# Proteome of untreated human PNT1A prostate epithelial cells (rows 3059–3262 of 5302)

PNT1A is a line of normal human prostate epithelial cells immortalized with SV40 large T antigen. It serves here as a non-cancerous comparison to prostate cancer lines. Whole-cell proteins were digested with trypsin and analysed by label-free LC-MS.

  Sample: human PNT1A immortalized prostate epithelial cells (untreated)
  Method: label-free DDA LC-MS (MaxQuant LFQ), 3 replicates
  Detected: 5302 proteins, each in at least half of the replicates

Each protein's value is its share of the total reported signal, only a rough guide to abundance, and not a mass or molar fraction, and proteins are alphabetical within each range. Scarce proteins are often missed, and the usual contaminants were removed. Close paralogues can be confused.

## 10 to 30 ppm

| symbol | protein id | description |
| --- | --- | --- |
| ABCC4 | O15439 | ATP-binding cassette sub-family C member 4 |
| ABHD11 | Q8NFV4 | sn-1-specific diacylglycerol lipase ABHD11 |
| ACADS | P16219 | Short-chain specific acyl-CoA dehydrogenase, mitochondrial |
| ACOX1 | Q15067 | Peroxisomal acyl-coenzyme A oxidase 1 |
| AKAP8L | Q9ULX6 | A-kinase anchor protein 8-like |
| ALDH3A1 | P30838 | Aldehyde dehydrogenase, dimeric NADP-preferring |
| ANKLE2 | Q86XL3 | Ankyrin repeat and LEM domain-containing protein 2 |
| ANKRD13A | Q8IZ07 | Ankyrin repeat domain-containing protein 13A |
| ANKS1A | Q92625 | Ankyrin repeat and SAM domain-containing protein 1A |
| APPL1 | Q9UKG1 | DCC-interacting protein 13-alpha |
| APPL2 | Q8NEU8 | DCC-interacting protein 13-beta |
| ARID2 | Q68CP9 | AT-rich interactive domain-containing protein 2 |
| ARMC10 | Q8N2F6 | Armadillo repeat-containing protein 10 |
| ATAD1 | Q8NBU5 | Outer mitochondrial transmembrane helix translocase |
| ATG5 | Q9H1Y0 | Autophagy protein 5 |
| ATP5MJ | P56378 | ATP synthase F(0) complex subunit j, mitochondrial |
| AUP1 | Q9Y679 | Lipid droplet-regulating VLDL assembly factor AUP1 |
| BAD | Q92934 | Bcl2-associated agonist of cell death |
| BCKDHA | P12694 | 2-oxoisovalerate dehydrogenase subunit alpha, mitochondrial |
| BOP1 | Q14137 | Ribosome biogenesis protein BOP1 |
| BPTF | Q12830 | Nucleosome-remodeling factor subunit BPTF |
| BTAF1 | O14981 | TATA-binding protein-associated factor 172 |
| CAMK2G | Q13555 | Calcium/calmodulin-dependent protein kinase type II subunit gamma |
| CASP6 | P55212 | Caspase-6 |
| CBL | P22681 | E3 ubiquitin-protein ligase CBL |
| CCDC12 | Q8WUD4 | Coiled-coil domain-containing protein 12 |
| CCDC86 | Q9H6F5 | Coiled-coil domain-containing protein 86 |
| CCDC88A | Q3V6T2 | Girdin |
| CCDC93 | Q567U6 | Coiled-coil domain-containing protein 93 |
| CD2BP2 | O95400 | CD2 antigen cytoplasmic tail-binding protein 2 |
| CDK9 | P50750 | Cyclin-dependent kinase 9 |
| CGGBP1 | Q9UFW8 | CGG triplet repeat-binding protein 1 |
| CHD1L | Q86WJ1 | Chromodomain-helicase-DNA-binding protein 1-like |
| CHLSN | Q9BRJ6 | Protein cholesin |
| CLNS1A | P54105 | Methylosome subunit pICln |
| CNOT3 | O75175 | CCR4-NOT transcription complex subunit 3 |
| COMMD8 | Q9NX08 | COMM domain-containing protein 8 |
| CPNE2 | Q96FN4 | Copine-2 |
| CTDSPL2 | Q05D32 | CTD small phosphatase-like protein 2 |
| CWC22 | Q9HCG8 | Pre-mRNA-splicing factor CWC22 homolog |
| CYP2S1 | Q96SQ9 | Cytochrome P450 2S1 |
| DMAP1 | Q9NPF5 | DNA methyltransferase 1-associated protein 1 |
| DNAJB12 | Q9NXW2 | DnaJ homolog subfamily B member 12 |
| DNAJC11 | Q9NVH1 | DnaJ homolog subfamily C member 11 |
| DNAJC19 | Q96DA6 | Mitochondrial import inner membrane translocase subunit TIM14 |
| DNTTIP2 | Q5QJE6 | Deoxynucleotidyltransferase terminal-interacting protein 2 |
| EARS2 | Q5JPH6 | Nondiscriminating glutamyl-tRNA synthetase EARS2, mitochondrial |
| ECHDC1 | Q9NTX5 | Ethylmalonyl-CoA decarboxylase |
| EED | O75530 | Polycomb protein EED |
| EGLN1 | Q9GZT9 | Egl nine homolog 1 |
| EIF1AD | Q8N9N8 | Probable RNA-binding protein EIF1AD |
| EIF2B5 | Q13144 | Translation initiation factor eIF2B subunit epsilon |
| EIF4G3 | O43432 | Eukaryotic translation initiation factor 4 gamma 3 |
| ELOVL5 | Q9NYP7 | Very long chain fatty acid elongase 5 |
| EMC7 | Q9NPA0 | Endoplasmic reticulum membrane protein complex subunit 7 |
| ENPP4 | Q9Y6X5 | Bis(5'-adenosyl)-triphosphatase ENPP4 |
| ERAL1 | O75616 | GTPase Era, mitochondrial |
| EXOSC9 | Q06265 | Exosome complex component RRP45 |
| FAM111A | Q96PZ2 | Serine protease FAM111A |
| FCSK | Q8N0W3 | L-fucose kinase |
| GALM | Q96C23 | Galactose mutarotase |
| GBP4 | Q96PP9 | Guanylate-binding protein 4 |
| GMPPA | Q96IJ6 | Mannose-1-phosphate guanylyltransferase regulatory subunit alpha |
| GOLGA5 | Q8TBA6 | Golgin subfamily A member 5 |
| GOSR2 | O14653 | Golgi SNAP receptor complex member 2 |
| GPX4 | P36969 | Phospholipid hydroperoxide glutathione peroxidase GPX4 |
| GSDME | O60443 | Gasdermin-E |
| GTPBP10 | A4D1E9 | GTP-binding protein 10 |
| GTPBP6 | O43824 | Putative GTP-binding protein 6 |
| GXYLT1 | Q4G148 | Glucoside xylosyltransferase 1 |
| HEATR6 | Q6AI08 | HEAT repeat-containing protein 6 |
| HERC2 | O95714 | E3 ubiquitin-protein ligase HERC2 |
| HERC4 | Q5GLZ8 | Probable E3 ubiquitin-protein ligase HERC4 |
| HINT3 | Q9NQE9 | Adenosine 5'-monophosphoramidase HINT3 |
| HMGN1 | P05114 | Non-histone chromosomal protein HMG-14 |
| HOOK3 | Q86VS8 | Protein Hook homolog 3 |
| IBA57 | Q5T440 | Iron-sulfur cluster assembly factor IBA57, mitochondrial |
| IFT27 | Q9BW83 | Intraflagellar transport protein 27 homolog |
| IMP3 | Q9NV31 | U3 small nucleolar ribonucleoprotein protein IMP3 |
| ITPRID2 | P28290 | Protein ITPRID2 |
| KCTD12 | Q96CX2 | BTB/POZ domain-containing protein KCTD12 |
| KIF20A | O95235 | Kinesin-like protein KIF20A |
| KIF3A | Q9Y496 | Kinesin-like protein KIF3A |
| KRAS | P01116 | GTPase KRas |
| LACTB | P83111 | Serine beta-lactamase-like protein LACTB, mitochondrial |
| LAMTOR5 | O43504 | Ragulator complex protein LAMTOR5 |
| LSM12 | Q3MHD2 | Protein LSM12 |
| LSR | Q86X29 | Lipolysis-stimulated lipoprotein receptor |
| LYRM7 | Q5U5X0 | Complex III assembly factor LYRM7 |
| MAN1B1 | Q9UKM7 | Endoplasmic reticulum mannosyl-oligosaccharide 1,2-alpha-mannosidase |
| MAN2C1 | Q9NTJ4 | Alpha-mannosidase 2C1 |
| MCCC1 | Q96RQ3 | Methylcrotonoyl-CoA carboxylase subunit alpha, mitochondrial |
| MED12 | Q93074 | Mediator of RNA polymerase II transcription subunit 12 |
| MEN1 | O00255 | Menin |
| METTL1 | Q9UBP6 | tRNA (guanine-N(7)-)-methyltransferase |
| MFF | Q9GZY8 | Mitochondrial fission factor |
| MGAT1 | P26572 | Alpha-1,3-mannosyl-glycoprotein 2-beta-N-acetylglucosaminyltransferase |
| MGAT2 | Q10469 | Alpha-1,6-mannosyl-glycoprotein 2-beta-N-acetylglucosaminyltransferase |
| MGME1 | Q9BQP7 | Mitochondrial genome maintenance exonuclease 1 |
| MRPL50 | Q8N5N7 | Large ribosomal subunit protein mL50 |
| MRPS14 | O60783 | Small ribosomal subunit protein uS14m |
| MT-ND1 | P03886 | NADH-ubiquinone oxidoreductase chain 1 |
| NCBP3 | Q53F19 | Nuclear cap-binding protein subunit 3 |
| NCOR1 | O75376 | Nuclear receptor corepressor 1 |
| NDC80 | O14777 | Kinetochore protein NDC80 homolog |
| NDE1 | Q9NXR1 | Nuclear distribution protein nudE homolog 1 |
| NDUFB6 | O95139 | NADH dehydrogenase [ubiquinone] 1 beta subcomplex subunit 6 |
| NDUFS4 | O43181 | NADH dehydrogenase [ubiquinone] iron-sulfur protein 4, mitochondrial |
| NEDD4 | P46934 | E3 ubiquitin-protein ligase NEDD4 |
| NEK7 | Q8TDX7 | Serine/threonine-protein kinase Nek7 |
| NFIC | P08651 | Nuclear factor 1 C-type |
| NHERF2 | Q15599 | Na(+)/H(+) exchange regulatory cofactor NHE-RF2 |
| NIPBL | Q6KC79 | Nipped-B-like protein |
| NMES1 | Q9C002 | Normal mucosa of esophagus-specific gene 1 protein |
| NSD3 | Q9BZ95 | Histone-lysine N-methyltransferase NSD3 |
| NUDCD3 | Q8IVD9 | NudC domain-containing protein 3 |
| NUP58 | Q9BVL2 | Nucleoporin p58/p45 |
| OASL | Q15646 | 2'-5'-oligoadenylate synthase-like protein |
| OS9 | Q13438 | Protein OS-9 |
| OSBPL9 | Q96SU4 | Oxysterol-binding protein-related protein 9 |
| OXA1L | Q15070 | Mitochondrial inner membrane protein OXA1L |
| PDIA5 | Q14554 | Protein disulfide-isomerase A5 |
| PDXP | Q96GD0 | Chronophin |
| PELO | Q9BRX2 | Protein pelota homolog |
| PHF5A | Q7RTV0 | PHD finger-like domain-containing protein 5A |
| PHLDB2 | Q86SQ0 | Pleckstrin homology-like domain family B member 2 |
| PIK3R4 | Q99570 | Phosphoinositide 3-kinase regulatory subunit 4 |
| PITHD1 | Q9GZP4 | PITH domain-containing protein 1 |
| PMVK | Q15126 | Phosphomevalonate kinase |
| POLR1A | O95602 | DNA-directed RNA polymerase I subunit RPA1 |
| POMT1 | Q9Y6A1 | Protein O-mannosyl-transferase 1 |
| PPIL3 | Q9H2H8 | Peptidyl-prolyl cis-trans isomerase-like 3 |
| PRC1 | O43663 | Protein regulator of cytokinesis 1 |
| PRXL2A | Q9BRX8 | Peroxiredoxin-like 2A |
| RAB12 | Q6IQ22 | Ras-related protein Rab-12 |
| RDH13 | Q8NBN7 | Retinol dehydrogenase 13 |
| RETREG3 | Q86VR2 | Reticulophagy regulator 3 |
| RHOG | P84095 | Rho-related GTP-binding protein RhoG |
| ROCK1 | Q13464 | Rho-associated protein kinase 1 |
| RPAP1 | Q9BWH6 | RNA polymerase II-associated protein 1 |
| RRP15 | Q9Y3B9 | RRP15-like protein |
| RRP9 | O43818 | U3 small nucleolar RNA-interacting protein 2 |
| RSU1 | Q15404 | Ras suppressor protein 1 |
| RTKN | Q9BST9 | Rhotekin |
| SACS | Q9NZJ4 | Sacsin |
| SAMD9L | Q8IVG5 | Sterile alpha motif domain-containing protein 9-like |
| SAP130 | Q9H0E3 | Histone deacetylase complex subunit SAP130 |
| SARM1 | Q6SZW1 | NAD(+) hydrolase SARM1 |
| SCAMP1 | O15126 | Secretory carrier-associated membrane protein 1 |
| SCAMP4 | Q969E2 | Secretory carrier-associated membrane protein 4 |
| SDF2 | Q99470 | Stromal cell-derived factor 2 |
| SLAIN2 | Q9P270 | SLAIN motif-containing protein 2 |
| SLC27A3 | Q5K4L6 | Long-chain fatty acid transport protein 3 |
| SLC44A1 | Q8WWI5 | Choline transporter-like protein 1 |
| SMARCB1 | Q12824 | SWI/SNF-related matrix-associated actin-dependent regulator of chromatin subfamily B member 1 |
| SMARCC1 | Q92922 | SWI/SNF complex subunit SMARCC1 |
| SMC1B | Q8NDV3 | Structural maintenance of chromosomes protein 1B |
| SMPD4 | Q9NXE4 | Sphingomyelin phosphodiesterase 4 |
| SPAG7 | O75391 | Sperm-associated antigen 7 |
| SPARC | P09486 | SPARC |
| SRC | P12931 | Proto-oncogene tyrosine-protein kinase Src |
| SRFBP1 | Q8NEF9 | Serum response factor-binding protein 1 |
| STAM2 | O75886 | Signal transducing adapter molecule 2 |
| STRN4 | Q9NRL3 | Striatin-4 |
| SWAP70 | Q9UH65 | Switch-associated protein 70 |
| TAB1 | Q15750 | TGF-beta-activated kinase 1 and MAP3K7-binding protein 1 |
| TACC2 | O95359 | Transforming acidic coiled-coil-containing protein 2 |
| TACC3 | Q9Y6A5 | Transforming acidic coiled-coil-containing protein 3 |
| TAF6 | P49848 | Transcription initiation factor TFIID subunit 6 |
| TERF2 | Q15554 | Telomeric repeat-binding factor 2 |
| THOC6 | Q86W42 | THO complex subunit 6 |
| TLK2 | Q86UE8 | Serine/threonine-protein kinase tousled-like 2 |
| TMEM165 | Q9HC07 | Putative divalent cation/proton antiporter TMEM165 |
| TMEM205 | Q6UW68 | Transmembrane protein 205 |
| TOLLIP | Q9H0E2 | Toll-interacting protein |
| TOX4 | O94842 | TOX high mobility group box family member 4 |
| TRADD | Q15628 | Tumor necrosis factor receptor type 1-associated DEATH domain protein |
| TRAPPC3 | O43617 | Trafficking protein particle complex subunit 3 |
| TRIM26 | Q12899 | Tripartite motif-containing protein 26 |
| TRIM56 | Q9BRZ2 | E3 ubiquitin-protein ligase TRIM56 |
| TRIP11 | Q15643 | Thyroid receptor-interacting protein 11 |
| TRMT1L | Q7Z2T5 | tRNA (guanine(27)-N(2))-dimethyltransferase |
| TRMT5 | Q32P41 | tRNA (guanine(37)-N(1))-methyltransferase |
| TRNT1 | Q96Q11 | CCA tRNA nucleotidyltransferase 1, mitochondrial |
| TUBA1A | Q71U36 | Tubulin alpha-1A chain |
| TUBA4A | P68366 | Tubulin alpha-4A chain |
| TXN2 | Q99757 | Thioredoxin, mitochondrial |
| TXNIP | Q9H3M7 | Thioredoxin-interacting protein |
| UBL4A | P11441 | Ubiquitin-like protein 4A |
| UFSP2 | Q9NUQ7 | Ufm1-specific protease 2 |
| UQCC1 | Q9NVA1 | Ubiquinol-cytochrome c reductase complex assembly factor 1 |
| USP40 | Q9NVE5 | Ubiquitin carboxyl-terminal hydrolase 40 |
| VKORC1L1 | Q8N0U8 | Vitamin K epoxide reductase complex subunit 1-like protein 1 |
| VPS35L | Q7Z3J2 | VPS35 endosomal protein-sorting factor-like |
| VPS50 | Q96JG6 | Syndetin |
| WASH3P/WASH2P/WASHC1 | C4AMC7 | Putative WAS protein family homolog 3 |
| WDR12 | Q9GZL7 | Ribosome biogenesis protein WDR12 |
| WNK1 | Q9H4A3 | Serine/threonine-protein kinase WNK1 |
| YJU2 | Q9BW85 | Splicing factor YJU2 |
| ZC3HC1 | Q86WB0 | Zinc finger C3HC-type protein 1 |
| ZNF148 | Q9UQR1 | Zinc finger protein 148 |
| ZNF346 | Q9UL40 | Zinc finger protein 346 |
| ZNF568 | Q3ZCX4 | Zinc finger protein 568 |
| ZNF787 | Q6DD87 | Zinc finger protein 787 |